Os02g0131700 Os02g0131700 protein, Oryza sativa

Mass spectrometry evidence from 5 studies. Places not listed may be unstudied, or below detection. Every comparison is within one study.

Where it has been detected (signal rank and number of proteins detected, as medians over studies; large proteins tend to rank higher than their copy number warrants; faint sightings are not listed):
• seed  rank 870 of 6000 (1 study)
• leaf  rank 1200 of 7500 (3 studies, 800 to 2200)
• shoot (Oryza sativa with Rhizoctonia solani)  rank 1400 of 4300 (1 study)
• shoot  rank 1400 of 4300 (1 study)
• seedling  rank 2400 of 4200 (1 study)